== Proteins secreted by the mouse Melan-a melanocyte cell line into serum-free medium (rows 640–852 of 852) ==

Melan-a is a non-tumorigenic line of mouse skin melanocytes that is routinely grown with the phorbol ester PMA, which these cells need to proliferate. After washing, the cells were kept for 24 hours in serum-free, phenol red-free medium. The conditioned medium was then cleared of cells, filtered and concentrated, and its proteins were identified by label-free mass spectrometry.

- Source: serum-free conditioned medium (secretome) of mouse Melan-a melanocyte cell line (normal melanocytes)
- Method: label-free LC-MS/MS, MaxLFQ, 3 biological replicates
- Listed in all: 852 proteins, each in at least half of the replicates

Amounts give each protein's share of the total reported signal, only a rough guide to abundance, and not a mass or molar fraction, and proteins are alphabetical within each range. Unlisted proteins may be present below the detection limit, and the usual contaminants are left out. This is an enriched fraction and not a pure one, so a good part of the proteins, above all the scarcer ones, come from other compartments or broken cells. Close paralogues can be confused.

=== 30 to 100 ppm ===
- Aars1, Alanine--tRNA ligase, cytoplasmic  annotated in: cytoplasm and nucleus
- Abcf1, ATP-binding cassette sub-family F member 1  annotated in: cytoplasm and nucleus
- Acot1, Acyl-coenzyme A thioesterase 1  annotated in: cytoplasm and cytosol
- Actr1a, Alpha-centractin  annotated in: cytoplasm and cytoskeleton
- Actr1b, Beta-centractin  annotated in: cytoplasm and cytoskeleton
- Acyp1, Acylphosphatase-1
- Adam10, Disintegrin and metalloproteinase domain-containing protein 10  annotated in: cell membrane and Golgi
- Adam9, Disintegrin and metalloproteinase domain-containing protein 9  annotated in: cell membrane
- Adh7, All-trans-retinol dehydrogenase [NAD(+)] ADH7  annotated in: cytoplasm
- Afdn, Afadin  annotated in: cell junction and adherens junction
- Aifm1, Apoptosis-inducing factor 1, mitochondrial  annotated in: mitochondrion and cytoplasm
- Anp32e, Acidic leucine-rich nuclear phosphoprotein 32 family member E  annotated in: cytoplasm and nucleus
- Apeh, Acylamino-acid-releasing enzyme  annotated in: cytoplasm
- Apip, Methylthioribulose-1-phosphate dehydratase  annotated in: cytoplasm
- Asah1, Acid ceramidase  annotated in: lysosome and secreted
- Atp6v1e1, V-type proton ATPase subunit E 1  annotated in: apical cell membrane and cytoplasmic vesicle
- Atp6v1h, V-type proton ATPase subunit H  annotated in: cytoplasmic vesicle and clathrin-coated vesicle membrane
- Atxn10, Ataxin-10  annotated in: cytoplasm and perinuclear region
- Babam2, BRISC and BRCA1-A complex member 2  annotated in: cytoplasm and nucleus
- Bag6, Large proline-rich protein BAG6  annotated in: cytoplasm and cytosol
- Banf1, Barrier-to-autointegration factor  annotated in: nucleus and chromosome
- Bub3, Mitotic checkpoint protein BUB3  annotated in: nucleus and chromosome
- Caprin1, Caprin-1  annotated in: cytoplasm and cytoplasmic ribonucleoprotein granule
- Casp3, Caspase-3  annotated in: cytoplasm
- Cat, Catalase  annotated in: peroxisome
- Clu, Clusterin  annotated in: secreted and nucleus
- Cnpy2, Protein canopy homolog 2  annotated in: endoplasmic reticulum
- Copg2/Copg1, Coatomer subunit gamma-2  annotated in: cytoplasm and cytosol
- Cops2, COP9 signalosome complex subunit 2  annotated in: cytoplasm and nucleus
- Copz1, Coatomer subunit zeta-1  annotated in: cytoplasm and Golgi
- Coro7, Coronin-7  annotated in: Golgi and cytoplasmic vesicle
- Creg1, Protein CREG1  annotated in: secreted
- Ctnnb1/Jup, Catenin beta-1  annotated in: cytoplasm and nucleus
- Ddx17, Probable ATP-dependent RNA helicase DDX17  annotated in: nucleus and nucleolus
- Ddx6, Probable ATP-dependent RNA helicase DDX6  annotated in: cytoplasm and p-body
- Dlst, Dihydrolipoyllysine-residue succinyltransferase component of 2-oxoglutarate dehydrogenase complex, mitochondrial  annotated in: mitochondrion and nucleus
- Dnajb11, DnaJ homolog subfamily B member 11  annotated in: endoplasmic reticulum
- Dnpep, Aspartyl aminopeptidase  annotated in: cytoplasm
- Efhd2, EF-hand domain-containing protein D2  annotated in: membrane raft
- Eftud2, 116 kDa U5 small nuclear ribonucleoprotein component  annotated in: nucleus
- Eif1/Eif1b, Eukaryotic translation initiation factor 1  annotated in: cytoplasm
- Eif2a, Eukaryotic translation initiation factor 2A
- Eif3f, Eukaryotic translation initiation factor 3 subunit F  annotated in: cytoplasm
- Eif3m, Eukaryotic translation initiation factor 3 subunit M  annotated in: cytoplasm
- Eif4g1, Eukaryotic translation initiation factor 4 gamma 1  annotated in: cytoplasm and nucleus
- Eif4h, Eukaryotic translation initiation factor 4H  annotated in: cytoplasm and perinuclear region
- Eif5, Eukaryotic translation initiation factor 5  annotated in: cytoplasm
- Ero1a, ERO1-like protein alpha  annotated in: endoplasmic reticulum and Golgi
- Erp29, Endoplasmic reticulum resident protein 29  annotated in: endoplasmic reticulum and melanosome
- Fv4, Retrovirus-related Env polyprotein from Fv-4 locus
- Galnt2, Polypeptide N-acetylgalactosaminyltransferase 2  annotated in: Golgi and secreted
- Gba1, Lysosomal acid glucosylceramidase  annotated in: lysosome
- Gfus, GDP-L-fucose synthase
- Glb1, Beta-galactosidase  annotated in: lysosome
- Glg1, Golgi apparatus protein 1  annotated in: cell membrane and Golgi
- Gps1, COP9 signalosome complex subunit 1  annotated in: cytoplasm and nucleus
- Gss, Glutathione synthetase
- Hnrnph1/Hnrnph2, Heterogeneous nuclear ribonucleoprotein H  annotated in: nucleus and nucleoplasm
- Hnrnpm, Heterogeneous nuclear ribonucleoprotein M  annotated in: nucleus
- Hprt1, Hypoxanthine-guanine phosphoribosyltransferase  annotated in: cytoplasm
- Iars1, Isoleucine--tRNA ligase, cytoplasmic  annotated in: cytoplasm and cytosol
- Idi1, Isopentenyl-diphosphate Delta-isomerase 1  annotated in: peroxisome
- Ipo9, Importin-9  annotated in: cytoplasm and nucleus
- Itgb1, Integrin beta-1  annotated in: cell membrane and cell projection
- Itm2b, Integral membrane protein 2B  annotated in: Golgi and cell membrane
- Ktn1, Kinectin  annotated in: endoplasmic reticulum
- Lama5, Laminin subunit alpha-5  annotated in: secreted and extracellular space
- Lcp1, Plastin-2  annotated in: cytoplasm and cytoskeleton
- Lonp1, Lon protease homolog, mitochondrial  annotated in: mitochondrion
- Lsm8, U6 snRNA-associated Sm-like protein LSm8  annotated in: nucleus
- Luc7l2/Luc7l, Putative RNA-binding protein Luc7-like 2  annotated in: nucleus and nucleoplasm
- Lxn, Latexin  annotated in: cytoplasm
- Manba, Beta-mannosidase  annotated in: lysosome
- Map2k1, Dual specificity mitogen-activated protein kinase kinase 1  annotated in: cytoplasm and cytoskeleton
- Mat2a, S-adenosylmethionine synthase isoform type-2
- Matr3, Matrin-3  annotated in: nucleus
- Minpp1, Multiple inositol polyphosphate phosphatase 1  annotated in: endoplasmic reticulum and secreted
- Mtdh, Protein LYRIC  annotated in: endoplasmic reticulum and nucleus
- Nampt, Nicotinamide phosphoribosyltransferase  annotated in: nucleus and cytoplasm
- Nans, N-acetylneuraminate-9-phosphate synthase  annotated in: cytoplasm
- Naxe, NAD(P)H-hydrate epimerase  annotated in: mitochondrion and secreted
- Nedd4, E3 ubiquitin-protein ligase NEDD4  annotated in: cytoplasm and nucleus
- Nenf, Neudesin  annotated in: secreted and extracellular space
- Nfu1, NFU1 iron-sulfur cluster scaffold homolog, mitochondrial  annotated in: mitochondrion and cytoplasm
- Nit2, Omega-amidase NIT2  annotated in: cytoplasm
- Nono, Non-POU domain-containing octamer-binding protein  annotated in: nucleus and nucleolus
- Nop56, Nucleolar protein 56  annotated in: nucleus and nucleolus
- Npr3, Atrial natriuretic peptide receptor 3  annotated in: cell membrane
- Nt5c2, Cytosolic purine 5'-nucleotidase  annotated in: cytoplasm and cytosol
- Nucb2, Nucleobindin-2  annotated in: cytoplasm and perikaryon
- Pak2/Pak3, Serine/threonine-protein kinase PAK 2  annotated in: cytoplasm and nucleus
- Pakap, PALM2-AKAP2 fusion protein  annotated in: apical cell membrane
- Pcmt1, Protein-L-isoaspartate(D-aspartate) O-methyltransferase  annotated in: cytoplasm and cytosol
- Pitpna, Phosphatidylinositol transfer protein alpha isoform  annotated in: cytoplasm and nucleus
- Plpbp, Pyridoxal phosphate homeostasis protein
- Ppp1r7, Protein phosphatase 1 regulatory subunit 7  annotated in: nucleus
- Ppp2ca/Ppp2cb, Serine/threonine-protein phosphatase 2A catalytic subunit alpha isoform  annotated in: cytoplasm and nucleus
- Ppp5c, Serine/threonine-protein phosphatase 5  annotated in: nucleus and cytoplasm
- Prdx5, Peroxiredoxin-5, mitochondrial  annotated in: mitochondrion and cytoplasm
- Prrc2c, Protein PRRC2C  annotated in: cytoplasm and stress granule
- Psip1, PC4 and SFRS1-interacting protein  annotated in: nucleus
- Psmc3, 26S proteasome regulatory subunit 6A  annotated in: cytoplasm and nucleus
- Psmc6, 26S proteasome regulatory subunit 10B  annotated in: cytoplasm and nucleus
- Psmd12, 26S proteasome non-ATPase regulatory subunit 12
- Psmd3, 26S proteasome non-ATPase regulatory subunit 3
- Psmd4, 26S proteasome non-ATPase regulatory subunit 4
- Psmd8, 26S proteasome non-ATPase regulatory subunit 8
- Ptpn11, Tyrosine-protein phosphatase non-receptor type 11  annotated in: cytoplasm
- Puf60, Poly(U)-binding-splicing factor PUF60  annotated in: nucleus
- Purb, Transcriptional regulator protein Pur-beta  annotated in: nucleus
- Q91V76, Ester hydrolase C11orf54 homolog  annotated in: nucleus and cytoplasm
- Qars1, Glutamine--tRNA ligase  annotated in: cytoplasm and cytosol
- Rangap1, Ran GTPase-activating protein 1  annotated in: cytoplasm and nucleus
- Rida, 2-iminobutanoate/2-iminopropanoate deaminase  annotated in: cytoplasm and nucleus
- Rpl4, Large ribosomal subunit protein uL4  annotated in: cytoplasm
- Rplp1, Large ribosomal subunit protein P1
- Rps19, Small ribosomal subunit protein eS19  annotated in: cytoplasm and nucleus
- Rps23, Small ribosomal subunit protein uS12  annotated in: cytoplasm and cytosol
- Rps24, Small ribosomal subunit protein eS24  annotated in: cytoplasm and nucleus
- Rps4x, Small ribosomal subunit protein eS4  annotated in: cytoplasm and nucleus
- Rsu1, Ras suppressor protein 1
- Scly, Selenocysteine lyase  annotated in: cytoplasm and cytosol
- Sec23b, Protein transport protein Sec23B  annotated in: cytoplasmic vesicle and copii-coated vesicle membrane
- Sema6d, Semaphorin-6D  annotated in: cell membrane
- Sf3a1, Splicing factor 3A subunit 1  annotated in: nucleus
- Sh3bgrl, Adapter Sh3bgrl  annotated in: cytoplasm and cytosol
- Sh3gl1, Endophilin-A2  annotated in: cytoplasm and early endosome membrane
- Snrnp70, U1 small nuclear ribonucleoprotein 70 kDa  annotated in: nucleus and nucleoplasm
- Snrpf, Small nuclear ribonucleoprotein F  annotated in: cytoplasm and cytosol
- Sri, Sorcin  annotated in: cytoplasm and sarcoplasmic reticulum membrane
- Srm, Spermidine synthase
- Ssrp1, FACT complex subunit SSRP1  annotated in: nucleus and chromosome
- Tbcd, Tubulin-specific chaperone D  annotated in: cell junction and tight junction
- Tecpr1, Tectonin beta-propeller repeat-containing protein 1  annotated in: cytoplasmic vesicle and autophagosome membrane
- Tgm2, Protein-glutamine gamma-glutamyltransferase 2  annotated in: cytoplasm and cytosol
- Tnpo1, Transportin-1  annotated in: cytoplasm and nucleus
- Tpp2, Tripeptidyl-peptidase 2  annotated in: cytoplasm and nucleus
- Trnt1, CCA tRNA nucleotidyltransferase 1, mitochondrial  annotated in: mitochondrion and cytoplasm
- Tsg101, Tumor susceptibility gene 101 protein  annotated in: cytoplasm and early endosome membrane
- Tubb3, Tubulin beta-3 chain  annotated in: cytoplasm and cytoskeleton
- Txnl1, Thioredoxin-like protein 1  annotated in: cytoplasm and nucleus
- Ube2m, NEDD8-conjugating enzyme Ubc12
- Uggt1, UDP-glucose:glycoprotein glucosyltransferase 1  annotated in: endoplasmic reticulum
- Vbp1, Prefoldin subunit 3  annotated in: cytoplasm and nucleus
- Zpld1, Zona pellucida-like domain-containing protein 1  annotated in: cytoplasmic vesicle membrane and secreted
- Zpr1, Zinc finger protein ZPR1  annotated in: nucleus and cytoplasm

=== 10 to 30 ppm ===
- Aacs, Acetoacetyl-CoA synthetase  annotated in: cytoplasm and cytosol
- Acaa1a, 3-ketoacyl-CoA thiolase A, peroxisomal  annotated in: peroxisome
- Aco1, Cytoplasmic aconitate hydratase  annotated in: cytoplasm and cytosol
- Ap1g1, AP-1 complex subunit gamma-1  annotated in: Golgi and cytoplasmic vesicle
- Ap2a1, AP-2 complex subunit alpha-1  annotated in: cell membrane and membrane
- Arl3, ADP-ribosylation factor-like protein 3  annotated in: Golgi and cytoplasm
- Atp6v1c1, V-type proton ATPase subunit C 1  annotated in: cytoplasmic vesicle and secretory vesicle
- B4galt1, Beta-1,4-galactosyltransferase 1  annotated in: Golgi and cell membrane
- Bax, Apoptosis regulator BAX  annotated in: mitochondrion and cytoplasm
- Bcl2l13, Bcl-2-like protein 13  annotated in: mitochondrion
- Btd, Biotinidase  annotated in: secreted and extracellular space
- C1qbp, Complement component 1 Q subcomponent-binding protein, mitochondrial  annotated in: mitochondrion and nucleus
- Ckap5, Cytoskeleton-associated protein 5  annotated in: cytoplasm and cytoskeleton
- Cope, Coatomer subunit epsilon  annotated in: cytoplasm and Golgi
- Cops5, COP9 signalosome complex subunit 5  annotated in: cytoplasm and cytosol
- Cops6, COP9 signalosome complex subunit 6  annotated in: cytoplasm and nucleus
- Cpne1, Copine-1  annotated in: nucleus and cytoplasm
- Eif3h, Eukaryotic translation initiation factor 3 subunit H  annotated in: cytoplasm
- Ext2, Exostosin-2  annotated in: Golgi and endoplasmic reticulum
- Farsb, Phenylalanine--tRNA ligase beta subunit  annotated in: cytoplasm
- Fuca1, Tissue alpha-L-fucosidase  annotated in: lysosome
- Galns, N-acetylgalactosamine-6-sulfatase  annotated in: lysosome
- Hdac6, Protein deacetylase HDAC6  annotated in: cytoplasm and cytoskeleton
- Hdhd2, Haloacid dehalogenase-like hydrolase domain-containing protein 2
- Hnrnpl, Heterogeneous nuclear ribonucleoprotein L  annotated in: nucleus and nucleoplasm
- Idh3a, Isocitrate dehydrogenase [NAD] subunit alpha, mitochondrial  annotated in: mitochondrion
- Ipo7, Importin-7  annotated in: cytoplasm and nucleus
- Lgmn, Legumain  annotated in: lysosome
- Lsm2, U6 snRNA-associated Sm-like protein LSm2  annotated in: nucleus
- Mcm6, DNA replication licensing factor MCM6  annotated in: nucleus and chromosome
- Mvp, Major vault protein  annotated in: cytoplasm and nucleus
- Nckap1, Nck-associated protein 1  annotated in: cell membrane and cell projection
- Nln, Neurolysin, mitochondrial  annotated in: mitochondrion and cytoplasm
- Nploc4, Nuclear protein localization protein 4 homolog  annotated in: cytoplasm and cytosol
- Pbdc1, Protein PBDC1
- Pdlim5, PDZ and LIM domain protein 5  annotated in: postsynaptic density and presynapse
- Pea15, Astrocytic phosphoprotein PEA-15  annotated in: cytoplasm
- Pfkm, ATP-dependent 6-phosphofructokinase, muscle type  annotated in: cytoplasm and cell projection
- Pitrm1, Presequence protease, mitochondrial  annotated in: mitochondrion
- Plbd2, Putative phospholipase B-like 2  annotated in: lysosome
- Psmc1, 26S proteasome regulatory subunit 4  annotated in: cytoplasm and nucleus
- Psmd7, 26S proteasome non-ATPase regulatory subunit 7
- Psmg1, Proteasome assembly chaperone 1  annotated in: cytoplasm and endoplasmic reticulum
- Ptprs, Receptor-type tyrosine-protein phosphatase S  annotated in: cell membrane and cell projection
- Qsox2, Sulfhydryl oxidase 2  annotated in: membrane
- Rcc1, Regulator of chromosome condensation  annotated in: nucleus and chromosome
- Rps5, Small ribosomal subunit protein uS7  annotated in: cytoplasm and nucleus
- Sephs1, Selenide, water dikinase 1  annotated in: cell membrane and nucleus
- Sf3b1, Splicing factor 3B subunit 1  annotated in: nucleus
- Sgta, Small glutamine-rich tetratricopeptide repeat-containing protein alpha  annotated in: cytoplasm and nucleus
- Smpdl3a, Cyclic GMP-AMP phosphodiesterase SMPDL3A  annotated in: secreted
- Snx3, Sorting nexin-3  annotated in: early endosome and cytoplasmic vesicle
- Sorbs1, Sorbin and SH3 domain-containing protein 1  annotated in: cell junction and adherens junction
- Swap70, Switch-associated protein 70  annotated in: cytoplasm and cell membrane
- Tnpo3, Transportin-3  annotated in: nucleus and cytoplasm
- Tpd52l2, Tumor protein D54
- Tuba1a/Tuba3a, Tubulin alpha-1A chain  annotated in: cytoplasm and cytoskeleton
- Txndc5, Thioredoxin domain-containing protein 5  annotated in: endoplasmic reticulum
- Uba2, SUMO-activating enzyme subunit 2  annotated in: cytoplasm and nucleus
- Ubap2l, Ubiquitin-associated protein 2-like  annotated in: nucleus and chromosome
- Upf1, Regulator of nonsense transcripts 1  annotated in: cytoplasm and p-body

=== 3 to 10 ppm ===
- Eps15, Epidermal growth factor receptor substrate 15  annotated in: cytoplasm and cell membrane
- Kpna2, Importin subunit alpha-1  annotated in: cytoplasm and nucleus
- Nrp1, Neuropilin-1  annotated in: mitochondrion and cell membrane
- Plod2, Procollagen-lysine,2-oxoglutarate 5-dioxygenase 2  annotated in: rough endoplasmic reticulum membrane
- RTRAF, RNA transcription, translation and transport factor protein  annotated in: nucleus and cytoplasm

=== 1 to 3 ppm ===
- Abce1, ATP-binding cassette sub-family E member 1  annotated in: cytoplasm and mitochondrion